## TECRL Trans-2,3-enoyl-CoA reductase-like in Homo sapiens [Q5HYJ1]

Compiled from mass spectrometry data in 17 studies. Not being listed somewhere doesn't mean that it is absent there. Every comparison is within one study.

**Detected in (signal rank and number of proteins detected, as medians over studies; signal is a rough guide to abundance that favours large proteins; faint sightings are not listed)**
* left ventricle: no. 1700 of 5600 (4 studies, 1100 to 2600)
* heart left ventricle: no. 1800 of 5500 (3 studies, 1500 to 2200)
* myocardium: no. 1300 of 2800 (1 study)
* right atrial appendage: no. 1700 of 3900 (1 study)
* interventricular septum: no. 2000 of 5400 (1 study)
* heart: no. 2000 of 4300 (2 studies, 1200 to 2700)
* right atrium: no. 2200 of 5200 (2 studies, 1900 to 2600)
* left ventricle myocardium: no. 1800 of 2800 (1 study)
* left atrium: no. 2500 of 5300 (1 study)
* cardiac organoids: no. 4000 of 6600 (1 study)

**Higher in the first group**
* day 60 vs day 5 of maturation, wild type — human iPSC-derived cardiomyocytes — quantified only in WT day 60 flat (n=3)

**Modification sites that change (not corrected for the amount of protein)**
* K53 ubiquitylation (GlyGly on lysine) (Q5HYJ1): atrial fibrillation vs sinus rhythm — left atrial appendage tissue of patients undergoing cardiac valve surgery — 20x higher (n=3)
* K78 ubiquitylation (GlyGly on lysine) (Q5HYJ1): atrial fibrillation vs sinus rhythm — left atrial appendage tissue of patients undergoing cardiac valve surgery — 2.2x higher (n=3)